**PC 17:0_22:6**

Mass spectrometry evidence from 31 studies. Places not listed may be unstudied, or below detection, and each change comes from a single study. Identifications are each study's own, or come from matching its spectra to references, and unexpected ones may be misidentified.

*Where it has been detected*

  blood plasma (Homo sapiens) [4 studies]
  blood plasma (Mus musculus) [4 studies]
  heart (Mus musculus) [3 studies]
  liver (Mus musculus) [3 studies]
  basal ganglia (Mus musculus) [2 studies]
  cerebellum (Mus musculus) [2 studies]
  cerebral cortex (Mus musculus) [2 studies]
  hippocampus (Mus musculus) [2 studies]
  hypothalamus (Mus musculus) [2 studies]
  medulla (Mus musculus) [2 studies]
  midbrain (Mus musculus) [2 studies]
  olfactory bulb (Mus musculus) [2 studies]
  pons (Mus musculus) [2 studies]
  thalamus (Mus musculus) [2 studies]
  skeletal muscle (Danio rerio) [1 study]
  dried blood spots (Homo sapiens) [1 study]
  blood serum (Homo sapiens) [1 study]
  MCF-7 cells (Homo sapiens) [1 study]
  T-47D cells (Homo sapiens) [1 study]
  A549 cells (Homo sapiens) [1 study]
  dorsolateral prefrontal cortex (Homo sapiens) [1 study]
  HT-1080 cells (Homo sapiens) [1 study]
  adrenal gland (Mus musculus) [1 study]
  brain (Mus musculus) [1 study]
  brown adipose tissue (Mus musculus) [1 study]
  ear skin (Mus musculus) [1 study]
  eye (Mus musculus) [1 study]
  kidney (Mus musculus) [1 study]
  skeletal muscle (Mus musculus) [1 study]
  small intestine (Mus musculus) [1 study]
  heart ventricle (Mus musculus) [1 study]
  mPDAC1 cells (Mus musculus) [1 study]
  pancreatic cancer cells (Mus musculus) [1 study]
  blood serum (Mus musculus) [1 study]
  bone marrow-derived macrophages (Mus musculus) [1 study]
  CD8+ T cells (Mus musculus) [1 study]
  white adipose tissue (Myotis lucifugus) [1 study]
  blood serum (Rattus norvegicus) [1 study]
  heart (Rattus norvegicus) [1 study]

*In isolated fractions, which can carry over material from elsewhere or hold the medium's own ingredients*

  skeletal muscle, mitochondria (Homo sapiens) [1 study]
  heart, mitochondria (Mus musculus) [1 study]
  kidney cortex, mitochondria (Rattus norvegicus) [1 study]

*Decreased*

  dnPI3K transgene (homozygous) vs non-transgenic, females — atria of approximately 20-week-old female FVB/N mice — 2-fold (n=10)
  dnPI3K transgene (heterozygous) vs non-transgenic, females — atria of approximately 20-week-old female FVB/N mice — 1.6-fold (n=10)
  dnPI3K transgene (homozygous) vs non-transgenic, males — atria of approximately 20-week-old male FVB/N mice — 1.8-fold (n=7)
  high-fat diet for 10 weeks vs chow diet, both in adult mice — blood plasma of male C57BL/6 mice — 2-fold (n=10)
  lauric acid-rich diet vs normal chow, both with vehicle — plasma of female mice with experimental autoimmune encephalomyelitis — 6.3-fold (n=9)
  alkylglycerol diet vs standard chow, in dilated cardiomyopathy — blood plasma of 26-week-old female mice — 1.6-fold (n=7)
  alkylglycerol diet vs standard chow, in non-transgenic mice — blood plasma of 26-week-old female mice — 2.2-fold (n=11)
  low-fiber purified diet vs chow, both with anti-PD-1 — serum of female C57BL/6J mice bearing subcutaneous tumors — 2-fold (n=8)
  Fads2 knockout vs wild type — kidney of 8-10 week old male C57BL/6J mice — 1.5-fold (n=3)
  Fads2 knockout vs wild type — liver of 8-10 week old male C57BL/6J mice — 1.6-fold (n=3)
  Fads2 knockout vs wild type — skeletal muscle of 8-10 week old male C57BL/6J mice — 1.8-fold (n=3)